# Sus scrofa TMEM126A – Transmembrane protein 126A [I3LJK4]

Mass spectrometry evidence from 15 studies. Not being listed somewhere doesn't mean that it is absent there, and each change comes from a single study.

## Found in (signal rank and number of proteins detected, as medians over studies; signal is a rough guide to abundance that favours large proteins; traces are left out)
longissimus dorsi muscle: #1700 of 5100 (1 study)
left ventricle: #1700 of 5000 (1 study)
granulosa cells: #1400 of 3100 (1 study)
sperm: #1100 of 1800 (1 study)
right ventricle: #1800 of 5000 (1 study)
liver: #2000 of 5600 (1 study)
pancreatic ductal organoids: #2400 of 8300 (1 study)
left atrium: #2000 of 5200 (1 study)
caudate nucleus: #2100 of 5100 (1 study)
heart: #1500 of 2400 (1 study)
right atrium: #2200 of 5200 (1 study)
anterior pituitary cells: #2500 of 6400 (1 study)
kidney: #2000 of 3300 (1 study)
skeletal muscle: #1900 of 3000 (1 study)
pancreas: #2900 of 6500 (2 studies, 2200 to 3600)
cecum: #2300 of 3500 (1 study)
duodenum: #2300 of 3500 (1 study)
heart left ventricle: #2400 of 3500 (1 study)